pgk-1 Phosphoglycerate kinase in Neurospora crassa [P38667]

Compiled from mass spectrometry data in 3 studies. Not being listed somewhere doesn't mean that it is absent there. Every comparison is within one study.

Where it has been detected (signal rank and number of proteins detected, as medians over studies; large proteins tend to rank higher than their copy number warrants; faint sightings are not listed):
- cultured cells [#12 of 3200 (2 studies, 4 to 20)]
- mycelium [#18 of 3600 (1 study)]
- conidia [#21 of 3600 (1 study)]